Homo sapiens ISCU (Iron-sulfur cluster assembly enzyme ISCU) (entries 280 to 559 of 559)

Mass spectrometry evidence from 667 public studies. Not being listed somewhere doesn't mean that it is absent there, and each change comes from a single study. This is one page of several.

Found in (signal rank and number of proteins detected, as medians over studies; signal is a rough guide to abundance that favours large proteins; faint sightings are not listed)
  HAP1 cells [#3400 of 7100 (9 studies, middle half 2700 to 4000)]
  AGS cells [#2900 of 5300 (3 studies, 2800 to 4100)]
  intestinal organoid monolayers (Homo sapiens with microbial community) [#3200 of 6300 (1 study)]
  RC-K8 cells [#3600 of 7800 (1 study)]
  HT-1080 cells [#3300 of 6600 (4 studies, 2400 to 4100)]
  paraganglioma [#2400 of 3500 (1 study)]
  NCI-H1975 cells [#3600 of 7900 (1 study)]
  SIG-M5 cells [#3100 of 5800 (1 study)]
  DAOY cells [#3100 of 5900 (2 studies)]
  occipital artery [#2600 of 4200 (1 study)]
  coronary artery endothelial cells [#2800 of 4800 (2 studies, 2300 to 3300)]
  SW1463 cells [#3800 of 8600 (1 study)]
  iPSC-derived endothelial cells [#3300 of 6700 (1 study)]
  451Lu cells [#2600 of 4000 (1 study)]
  cortical organoids [#3000 of 5500 (2 studies, 2700 to 3400)]
  HFFF-TERT fibroblasts (Homo sapiens with Human betaherpesvirus 5) [#3600 of 7800 (1 study)]
  SH-SY5Y cells [#3800 of 8400 (9 studies, middle half 3600 to 4300)]
  NCI-H929 cells [#3800 of 8500 (1 study)]
  cultured cancer cells [#3700 of 8300 (1 study)]
  WM239A cells [#3500 of 7200 (1 study)]
  MDA-MB-231 cells [#3100 of 5800 (18 studies, middle half 2800 to 3700)]
  OCI-AML3 cells [#2800 of 4500 (2 studies, 1700 to 3800)]
  SK-MEL-147 cells [#3700 of 8000 (1 study)]
  breast tumor [#2800 of 4600 (1 study)]
  femoral artery [#2500 of 3600 (1 study)]
  HEK293T cells [#3200 of 5800 (19 studies, middle half 2400 to 4000)]
  LS180 cells [#4300 of 11000 (1 study)]
  keratinocytes [#2700 of 4100 (2 studies, 2400 to 2900)]
  PANC-1 cells [#3500 of 7200 (4 studies, 3200 to 4600)]
  cultured adipocytes [#3200 of 6000 (1 study)]
  head and neck squamous cell carcinoma tumor [#4000 of 9200 (1 study)]
  ovarian tumor [#3800 of 8100 (2 studies, 3300 to 4200)]
  MD55A3 cells [#3700 of 7700 (1 study)]
  primary hepatocytes [#3100 of 5400 (2 studies, 2800 to 3300)]
  hepatocyte spheroids [#2500 of 3700 (1 study)]
  KYSE-270 cells [#3800 of 8300 (1 study)]
  pluripotent stem cells [#3200 of 5600 (1 study)]
  HUVEC-CS cells [#3300 of 5900 (1 study)]
  OCI-Ly1 cells [#3800 of 7900 (1 study)]
  OCI-AML2 cells [#3100 of 5200 (2 studies, 2800 to 3300)]
  lung adenocarcinoma cells [#3600 of 7100 (2 studies, 1700 to 5500)]
  NCI-H2030 cells [#3200 of 5600 (2 studies, 3100 to 3300)]
  brainstem [#2700 of 4000 (1 study)]
  A549-ACE2 cells (Homo sapiens with Severe acute respiratory syndrome-related coronavirus) [#3000 of 4800 (1 study)]
  induced hepatocytes [#3300 of 5900 (1 study)]
  soleus muscle [#3300 of 5800 (1 study)]
  A-498 cells [#3700 of 7400 (1 study)]
  CD4+CCR6+ T cells [#3000 of 5000 (1 study)]
  umbilical vein endothelial cells [#3200 of 5500 (2 studies, 3100 to 3300)]
  SK-MEL-2 cells [#3500 of 6600 (1 study)]
  SUM159PT cells [#3200 of 5600 (3 studies, 2800 to 3900)]
  midbrain organoids [#3400 of 6300 (1 study)]
  anterior lens capsule [#3200 of 5500 (1 study)]
  neurons [#3300 of 5800 (1 study)]
  KM12 cells [#3200 of 5500 (2 studies, 2200 to 4300)]
  LM3 cells [#3200 of 5300 (1 study)]
  induced pluripotent stem cells [#3900 of 7800 (12 studies, middle half 3200 to 4000)]
  OVCAR-3 cells [#4100 of 8700 (2 studies, 3700 to 4400)]
  NB1 cells [#4000 of 8300 (2 studies, 2400 to 5600)]
  T cells [#3200 of 5300 (2 studies, 3000 to 3400)]
  stem cell-derived cerebral organoids [#3300 of 5600 (1 study)]
  AsPC-1 cells [#3200 of 5300 (2 studies, 2100 to 4300)]
  NCI-H660 cells [#4300 of 9500 (1 study)]
  craniopharyngioma [#3200 of 5300 (1 study)]
  liver sinusoidal endothelial cells [#3700 of 6800 (1 study)]
  A549 cells (Homo sapiens with Simian adenovirus Y25 with Severe acute respiratory syndrome coronavirus 2) [#3600 of 6400 (1 study)]
  BJ-5ta cells [#3600 of 6400 (1 study)]
  EOL-1 cells [#3400 of 5900 (1 study)]
  THP-1 cells [#3500 of 6100 (7 studies, 2000 to 4100)]
  Ramos cells [#3600 of 6600 (3 studies, 2600 to 4000)]
  VL-17A cells [#3500 of 6100 (1 study)]
  temporal artery [#2900 of 4200 (1 study)]
  PL-21 cells [#3400 of 5700 (1 study)]
  H9 embryonic stem cells [#3000 of 4600 (1 study)]
  143B cells [#3000 of 4500 (1 study)]
  OV81.2 cells [#3800 of 7200 (1 study)]
  HBEC3-KT cells [#3100 of 4600 (1 study)]
  OCI-AML5 cells [#3500 of 5900 (1 study)]
  cardiac endothelial cells [#4200 of 8400 (1 study)]
  neural progenitor cells [#3900 of 7300 (3 studies, 2700 to 4400)]
  OVSAHO cells [#3200 of 5000 (1 study)]
  BT-474 cells [#3500 of 6100 (3 studies, 3300 to 3800)]
  TEX cells [#3800 of 6800 (1 study)]
  MV4-11 cells [#3800 of 6700 (5 studies, 3000 to 4300)]
  iPSC-derived neuronal cells [#4000 of 7600 (1 study)]
  gingival fibroblasts (Homo sapiens with Human alphaherpesvirus 1) [#3300 of 5200 (1 study)]
  TT cells [#4100 of 8100 (1 study)]
  peripheral blood leukemia cells [#3500 of 5800 (1 study)]
  DLD-1 cells [#4400 of 9300 (2 studies, 3900 to 4900)]
  HEL cells [#3400 of 5500 (1 study)]
  granulosa cells [#3100 of 4600 (1 study)]
  SKOV3-IP1 cells [#3700 of 6300 (1 study)]
  colon mucosa [#3300 of 4900 (1 study)]
  NCI-H1568 cells [#3900 of 7200 (1 study)]
  MOLM-13 cells [#4100 of 7600 (2 studies, 3700 to 4500)]
  cardiac organoids [#3800 of 6600 (1 study)]
  retinal pigment epithelium [#3900 of 7100 (1 study)]
  hTERT RPE-1 cells [#4100 of 7800 (2 studies, 3900 to 4300)]
  kidney endothelial cells [#4300 of 8500 (1 study)]
  iPSC-derived dopaminergic neurons [#4400 of 8800 (1 study)]
  jejunal enterocytes [#3700 of 6200 (1 study)]
  KG-1 cells [#3700 of 6000 (1 study)]
  endothelial colony forming cells [#4300 of 8300 (1 study)]
  KG-1a cells [#3600 of 6000 (1 study)]
  iPSC-derived neural cells [#4300 of 8300 (1 study)]
  SU.86.86 cells [#4200 of 7900 (1 study)]
  choroid plexus organoids [#3800 of 6300 (1 study)]
  SNU-423 cells [#3900 of 6600 (1 study)]
  liver [#3400 of 5100 (3 studies, 3200 to 3700)]
  aortic endothelial cells [#4400 of 8600 (1 study)]
  blood outgrowth endothelial cells [#4400 of 8300 (1 study)]
  Mast97 cells [#4500 of 8700 (1 study)]
  liver spheroids [#3700 of 5900 (1 study)]
  cancer-associated fibroblasts [#3900 of 6700 (2 studies, 3200 to 4700)]
  HFF-1 cells (Homo sapiens with Human betaherpesvirus 5) [#3500 of 5100 (1 study)]
  cholangiocytes [#4200 of 7500 (1 study)]
  LS1034 cells [#4300 of 7900 (1 study)]
  U2OS cells [#4300 of 7800 (6 studies, 2800 to 5200)]
  IGROV1 cells [#3500 of 5200 (1 study)]
  MOLT-4 cells [#3600 of 5600 (2 studies, 3400 to 3900)]
  Hep3B2.1-7 cells [#4000 of 6600 (1 study)]
  MAST109 cells [#4600 of 8700 (1 study)]
  DKFZ-BT40 cells [#3700 of 5600 (1 study)]
  UT-7 cells [#3800 of 5900 (1 study)]
  ME-1 cells [#3700 of 5800 (1 study)]
  enteroids [#3900 of 6300 (1 study)]
  thoracic aorta [#4100 of 6800 (1 study)]
  double-positive cells [#3800 of 5800 (1 study)]
  Flp-In T-REx 293 cells [#4500 of 8300 (1 study)]
  MFM223 and MDA-MB-231 cells [#4200 of 6900 (1 study)]
  liver endothelial cells [#4600 of 8400 (1 study)]
  HEK293T cells (Homo sapiens with Severe acute respiratory syndrome coronavirus 2) [#3600 of 5200 (1 study)]
  MEG-01 cells [#4300 of 7300 (2 studies, 4000 to 4500)]
  Hs 578T cells [#3800 of 5800 (1 study)]
  jejunal enteroids [#4100 of 6700 (1 study)]
  A549 cells (Homo sapiens with Influenza B virus) [#3700 of 5300 (1 study)]
  lentoid bodies [#4700 of 8700 (1 study)]
  OE33 cells [#3800 of 5500 (1 study)]
  MDA-MB-468 cells [#4800 of 8800 (2 studies, 3700 to 5800)]
  Ewing sarcoma cells [#4400 of 7300 (1 study)]
  T-REx-293 cells [#4900 of 8900 (1 study)]
  DKFZ-BT66 cells [#3900 of 5700 (1 study)]
  lung endothelial cells [#4800 of 8500 (1 study)]
  skin organoid epidermis [#4300 of 7100 (1 study)]
  OECM-1 cells [#4200 of 6700 (1 study)]
  LPS141 cells [#4200 of 6600 (1 study)]
  Mono-Mac-6 cells [#4000 of 6000 (1 study)]
  brain endothelial cells [#4800 of 8500 (1 study)]
  SK-MEL-28 cells [#5400 of 11000 (1 study)]
  articular chondrocytes [#4500 of 7200 (1 study)]
  liver metastasis [#4400 of 7000 (1 study)]
  esophagus [#4100 of 6000 (1 study)]
  SW620 cells [#4400 of 6800 (3 studies, 2000 to 4500)]
  iPSC-derived neurons [#4900 of 8100 (3 studies, 3700 to 5400)]
  jejunal mucosa [#4300 of 6400 (1 study)]
  HFFF-TERT fibroblasts [#4500 of 6900 (2 studies, 3700 to 5300)]
  HPAC cells [#4300 of 6100 (1 study)]
  breast [#4700 of 7300 (1 study)]
  HFFF-TERT fibroblasts (Homo sapiens with Vaccinia virus) [#4700 of 6900 (2 studies, 4000 to 5300)]
  QBI-293 cells [#4700 of 7000 (1 study)]
  HFFF-TERT fibroblasts (Homo sapiens with human cytomegalovirus) [#4800 of 7300 (1 study)]
  SW1990 cells [#4800 of 7000 (1 study)]
  IMR-90 cells [#5000 of 7500 (1 study)]
  KBM-7 cells [#5100 of 7500 (1 study)]
  HMy2.C1R cells [#5300 of 7700 (1 study)]
  urothelial cells [#5300 of 7500 (1 study)]
  kidney tubular epithelial cells [#5900 of 9200 (1 study)]
  COR-L24 cells [#5900 of 8500 (1 study)]
  PSN1 cells [#6200 of 8900 (1 study)]

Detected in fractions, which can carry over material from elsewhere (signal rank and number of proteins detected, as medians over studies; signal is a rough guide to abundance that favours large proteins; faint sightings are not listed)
  hippocampus, lysis buffer extract [#420 of 4300 (1 study)]
  hippocampus, RIPA buffer extract [#650 of 4200 (1 study)]
  K562 cells, mitochondria soluble fraction [#510 of 2200 (1 study)]
  HEK293T cells, mitochondria [#730 of 2800 (1 study)]
  PC-3 cells, membranes [#1000 of 4600 (1 study)]
  HEK293 cells, mitochondria [#1000 of 4900 (2 studies, 790 to 1300)]
  MDA-MB-231 cells, membranes [#1100 of 4300 (1 study)]
  IMR-90 cells, soluble fraction [#1500 of 7100 (1 study)]
  U2OS cells, mitochondria-enriched membranes [#1100 of 3900 (1 study)]

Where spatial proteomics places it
  mitochondrion [U2OS cells, Flp-In 293 cells, MRC-5 cells, fibroblasts, liver, HEK293 cells, SGBS adipocytes, THP-1 cells, iNeurons, A549 cells]

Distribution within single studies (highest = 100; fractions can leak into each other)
  HCC1569 cells 100, LCC2 cells 98, MCF7 cells 83, HCC70 cells 71, down to HCC1187 cells 49
  HL-60 cells 100, SD-1 cells 96, NB4 cells 88, PLB-985 cells 76, down to SKM-1 cells 20
  G-361 cells 100, SK-MEL-1 cells 88, SH-4 cells 44, RPMI-7951 cells 38, down to A375 cells 29
  ALL-PO cells 100, TALL-104 cells 91, MN-60 cells 88, COG-LL-356h cells 85, down to COG-LL-402h cells 38
  KYSE-270 cells 100, TT cells 90, SU.86.86 cells 78, COR-L24 cells 34
  CAL-33 cells 100, SK-N-AS cells 67, Jurkat cells 64, HEK293T cells 46
  HepG2 cells 100, PLC/PRF/5 cells 91, HuH-6 cells 85, HLE cells 79, down to SNU-387 cells 34
  Panc 10.05 cells 100, PANC-1 cells 91, MIA PaCa-2 cells 76, AsPC-1 cells 46, down to SW1990 cells 31
  HepG2 cells 100, PLC/PRF/5 cells 91, Huh-6 cells 85, HLE cells 79, down to SNU-387 cells 34
  fractions of MDA-MB-231 cells: motile vesicles 100, blebbisomes 39, large extracellular vesicles 19, small extracellular vesicles 3

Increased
  6 Gy irradiation (48 h) vs untreated, in PBRM1 knockout cells — human 1BR3-hTERT immortalized fibroblasts — 1.7× (n=2)
  bleomycin (60 ug/mL, 72 h) vs DMSO control — human A549 lung adenocarcinoma cells — 1.7× (n=5)
  tubercidin vs DMSO, SARS-CoV-2 infected — human A549-ACE2 cells — 1.6× (n=4)
  adrenocortical tumour vs normal adrenal tissue — adrenal gland tissue from children — 1.5× (n=32)
  colorectal cancer tumor vs adjacent normal tissue — colon tissue from colorectal cancer patients — 1.5× (n=45)
  cortical organoids (IDMA medium) vs undifferentiated iPSCs — 10-week cortical organoids differentiated from human induced pluripotent stem cells vs human induced pluripotent stem cells (UCLiOO017-A-1 line) — 2.1× (n=3)
  FBL knockdown vs scrambled control, 48 h — cultured human cells — 1.4× (n=3)
  FBL knockdown vs scrambled control, 96 h — cultured human cells — 1.4× (n=3)
  rosiglitazone vs solvent control — adipocytes differentiated in culture from stromal vascular fraction cells of human subcutaneous adipose tissue — 2.4× (n=7)
  orthochromatic stage vs polychromatophilic stage — FACS-sorted erythroid cells from in vitro differentiation of human CD34+ hematopoietic stem and progenitor cells — 1.6× (n=4)
  chronic heat stress 39 °C for 4 days vs 37 °C, wild type — human HEK293T cells — 1.5× (n=3)
  cPDS vs untreated — human HEK293T cells — 1.6× (n=5)
  venetoclax-azacitidine resistant subline vs parental — human HL-60 acute myeloid leukemia cells — 1.5× (n=4)
  PHD2 and GSTP1 double knockout vs control — human HT29 colorectal cancer cells — 1.7× (n=3)
  replicative senescent vs proliferative, both ATP-supplemented — NP-40-insoluble fraction of human IMR90 lung fibroblasts — quantified only in Senescent ATP (n=4)
  Inflachromene (5 days) vs untreated — proliferative early-passage human IMR90 lung fibroblasts — 2.3× (n=3)
  induced hepatocytes vs iPSCs, both control — induced hepatocytes differentiated from human iPSCs in culture vs human induced pluripotent stem cells — 1.5× (n=5)
  day 17 of differentiation vs day 0 — human induced pluripotent stem cells differentiated into keratinocytes in culture — 1.5× (n=5)
  day 13 of differentiation vs day 0 iPSCs — human Ff-I01 iPSCs differentiated into hepatocyte-like cells in 2D culture — 1.6× (n=3)
  day 17 of differentiation vs day 0 iPSCs — human Ff-I01 iPSCs differentiated into hepatocyte-like cells in 2D culture — 2.4× (n=2)
  aortic valve stenosis vs mitral valve regurgitation — left ventricular myocardial tissue of human adults — 1.6× (n=17)
  hepatocellular carcinoma tumor vs adjacent non-tumorous liver — immune cell-depleted cell pellets (tumor, hepatocyte and stromal cells) from liver tissue of patients with hepatocellular carcinoma — 2.3× (n=29)
  palbociclib (7 days) vs DMSO, in serum-containing medium — human MDA-MB-231 breast cancer cells — 1.3× (n=2)
  palbociclib (7 days) vs DMSO, serum-free medium for the last 24 h — human MDA-MB-231 breast cancer cells — 1.5× (n=3)
  Zika virus Pf13 (48 h) vs mock-infected — human primary myoblasts from quadriceps muscle — quantified only in Pf13 48 h (n=3)
  ALKAL2 with lorlatinib vs ALKAL2 alone, 24 h — human NB1 neuroblastoma cells — 1.5× (n=2)
  IFN-γ (48 h) vs no IFN-γ, both with PTP4A1 siRNA — human NCI-H1944 lung adenocarcinoma cells — 1.4× (n=3)
  RMC-7977 (24 h) vs DMSO — human PANC-1 pancreatic cancer cells — 1.6× (n=3)
  RMC-7977 (168 h) vs DMSO — human PANC-1 pancreatic cancer cells — 1.9× (n=3)
  day 59 duct-like organoids vs day 13 pancreatic progenitors — pancreatic cells differentiated in vitro from human embryonic stem cell line HUES8 — 1.4× (n=3)
  5 uM brequinar (24 h) vs DMSO — human PaTu-8988T pancreatic cancer cells — 1.6× (n=3)
  JNJ-64619178 plus indisulam (96 h) vs DMSO — human PSN1 pancreatic cancer cells — 1.6× (n=8)
  day 18 vs day 0 of neuronal induction, 2D culture — human ReNcell neural stem cells differentiated into neurons — 1.3× (n=2)
  10 µM TCBPA vs DMSO (8 days) — in vitro differentiated human SGBS adipocytes — 1.6× (n=4)
  differentiation for 10 days vs undifferentiated, wild type — human SH-SY5Y neuroblastoma cells — 1.8× (n=3)
  long-term endurance training vs untrained, in men — vastus lateralis skeletal muscle of adult men — 1.4× (n=9)
  long-term endurance training vs untrained, in women — vastus lateralis skeletal muscle of adult women — 1.3× (n=8)
  PMA-differentiated M0 macrophages vs undifferentiated THP-1 monocytes — PMA-differentiated human THP-1 macrophages vs human THP-1 cells — 1.8× (n=3)

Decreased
  Alzheimer's disease vs age-matched controls — angular gyrus of human brain, sarkosyl-insoluble fraction — 1.6× (n=44)
  EBV infection (2 days) vs uninfected — primary B cells isolated from human peripheral blood and cultured — 1.4× (n=3)
  prototypic OROV BeAn infection vs mock — brain organoids derived from human induced pluripotent stem cells — 3× (n=3)
  novel reassortant OROV infection vs mock — brain organoids derived from human induced pluripotent stem cells — 2.9× (n=3)
  BT-549 triple-negative breast cancer cells vs non-tumorigenic MCF-10A cells — human BT-549 breast cancer cells vs human MCF-10A breast epithelial cells — 13× (n=9)
  GTPBP8 knockout vs wild type — mitochondria isolated from human HEK293 cells — 2.6× (n=3)
  BI03058451 (1 µM, 24 h) vs DMSO — human HEK293 cells — 1.4× (n=3)
  cycloheximide (100 µg/ml, 24 h) vs DMSO — human HEK293 cells — 1.3× (n=3)
  CC-885 (1 µM, 24 h) vs DMSO — human HEK293 cells — 1.3× (n=3)
  COX6B1 knockout vs wild type — human HEK293 cells — 1.6× (n=3)
  SDHA knockout vs control — human HEK293 cells — 1.6× (n=3)
  MG132 vs DMSO in complete medium — human HEK293T cells — 2.4× (n=4)
  MG132 vs DMSO in cysteine-free medium — human HEK293T cells — 3.4× (n=4)
  MVA infection with cytosine arabinoside (18 h) vs mock-infected — human HFFF-TERT telomerase-immortalised foreskin fibroblasts — 1.5× (n=2)
  day 7 vs day 0 of differentiation — human imBMEP-A immortalized bone marrow erythroid progenitor cells — 1.8× (n=8)
  iPSC 201B7 vs parental dermal fibroblasts — human induced pluripotent stem cells 201B7 vs human dermal fibroblasts HDF1388 in culture — 1.5× (n=3)
  day 7 of neuronal differentiation vs undifferentiated iPSCs — human KOLF2.1J iPSCs differentiated into neurons in culture — 2× (n=5)
  HSV-1 (MOI 1, 5 days) vs mock infection — human iPSC-derived (KOLF2.1J) neurons differentiated for 21 days — 1.7× (n=3)
  day 4 of differentiation vs day 0 iPSCs — human Ff-I01 iPSCs differentiated into hepatocyte-like cells in 2D culture — 2.1× (n=2)
  chronic BRAF-inhibitor resistant vs parental, both DMSO-treated — human K029A melanoma cells — 1.5× (n=3)
  long-term estrogen-deprived (LTED) vs parental, both serum-starved and unstimulated — human MCF7 breast cancer cells — 1.5× (n=3)
  long-term estrogen-deprived (LTED) cells in their own estrogen-free medium vs parental cells in normal medium — human MCF7 breast cancer cells — 1.6× (n=3)
  long-term estrogen deprivation vs parental regular medium — human MCF7 breast cancer cells — 1.9× (n=3)
  cisplatin-resistant vs cisplatin-sensitive — human MDA-MB-231 triple-negative breast cancer cells — 1.7× (n=3)
  TR-57 (150 nM, 48 h) vs DMSO vehicle — human MDA-MB-231 triple-negative breast cancer cells — 1.6× (n=11)
  MDA-MB-231 triple-negative breast cancer cells vs non-tumorigenic MCF-10A cells — human MDA-MB-231 breast cancer cells vs human MCF-10A breast epithelial cells — 3.1× (n=9)
  Plasmax vs DMEM culture medium — human MDA-MB-231BR breast cancer cells — quantified only in DMEM (n=3)
  STAU1 knockdown vs control — human RD embryonal rhabdomyosarcoma cells — 2.4× (n=3)
  temozolomide for 6 days vs untreated — human U251 glioblastoma cells under continuous temozolomide treatment — 2.2× (n=5)
  DON vs untreated — human U937 promonocytic cells — 1.3× (n=3)

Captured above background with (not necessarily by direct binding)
  MTS-APEX2 labelling pull-down vs negative control — streptavidin pull-downs of biotin-labelled proteins from human HEK293 cells expressing mitochondrial matrix-targeted APEX2 — quantified only in MTS-APEX2 (n=3)
  anti-SSBP1 antibody vs control IgG — antibody-guided proximity-labeling pull-downs from human HEK293T cells — 28× (n=3)
  Af1521 beads vs empty beads, with wild-type PARP14 expressed — Af1521 macrodomain pull-downs from human HEK293T cells expressing YFP-PARP14 vs empty control-bead pull-downs from human HEK293T cells expressing YFP-PARP14 — quantified only in WT Af1521 (n=5, technical repeats)

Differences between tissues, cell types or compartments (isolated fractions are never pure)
  membrane/organelle fraction vs cytosol, resting cells — Homo sapiens CD4+ T cells — 3.5× higher (n=3)
  nuclear fraction vs cytoplasmic fraction — Homo sapiens HEK293F cells — quantified only in cytoplasm input (n=4)
  HepG2 cells vs PH5CH hepatocytes — Homo sapiens — 2× higher (n=3)
  CD44-negative GLAST-negative oligodendrocyte-like cells vs CD44-positive GLAST-positive astrocyte-like cells — sorted cells of the IDH1-mutant astrocytoma-derived line LGG275 after growth factor withdrawal — 1.5× lower (n=3)
  MoVes vs small EVs — extracellular vesicles from human MDA-MB-231 breast cancer cells — 29× higher (n=3)

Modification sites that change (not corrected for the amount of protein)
  S14 phosphorylation (Q9H1K1): MRTX1257 (24 h) vs DMSO — human NCI-H358 lung cancer cells — 1.3× higher (n=4)
  S14 phosphorylation (Q9H1K1): activation for 6 h vs unstimulated — human Jurkat T cells — 2× lower (n=3)
  S14 phosphorylation (Q9H1K1): 18 nM carfilzomib (24 h) vs DMSO — human MM.1S multiple myeloma cells — 3.5× lower (n=3)
  S14 phosphorylation (Q9H1K1): z-VAD-FMK added to carfilzomib vs carfilzomib alone — human MM.1S multiple myeloma cells — 1.9× lower (n=3)
  S14 phosphorylation (Q9H1K1): okadaic acid vs untreated — human retinal pigment epithelial cells — 1.5× higher (n=3)
  S14 phosphorylation (Q9H1K1): DYRK1A(WT)-SFB overexpression vs parental — human RPE-1 retinal pigment epithelial cells — 1.4× lower (n=4)
  S14 and/or S20 phosphorylation (Q9H1K1): orthochromatic stage vs polychromatophilic stage — FACS-sorted erythroid cells from in vitro differentiation of human CD34+ hematopoietic stem and progenitor cells — 1.9× higher (n=4)
  S29 phosphorylation (Q9H1K1): CT45 siRNA vs control siRNA, untreated — human 59M ovarian cancer cells — 2× lower (n=4)
  S29 phosphorylation (Q9H1K1): MRTX1257 (24 h) vs DMSO — human NCI-H358 lung cancer cells — 1.5× higher (n=4)
  S29 phosphorylation (Q9H1K1): MRTX1257 (24 h) vs DMSO — human MIA PaCa-2 pancreatic cancer cells — 1.4× higher (n=4)
  S29 phosphorylation (Q9H1K1): DYRK1A(WT)-SFB overexpression vs parental — human RPE-1 retinal pigment epithelial cells — 1.6× lower (n=4)
  S29 phosphorylation (Q9H1K1): kinase-dead DYRK1A(K188R)-SFB vs wild-type DYRK1A-SFB overexpression — human RPE-1 retinal pigment epithelial cells — 1.5× higher (n=4)
  S29 phosphorylation (Q9H1K1): 2 µM rosiglitazone vs solvent control — differentiated human SGBS adipocytes at day 12 — 1.9× lower (n=4)
  S51 phosphorylation (Q9H1K1): 30 min anti-IgM stimulation vs unstimulated, both with DMSO solvent — human BL-2 Burkitt lymphoma cells — 4.2× higher (n=2)
  Y43 phosphotyrosine (Q9H1K1): pirtobrutinib vs DMSO in wild-type BTK cells — human TMD8 lymphoma cells expressing BTK — 1.4× higher (n=2)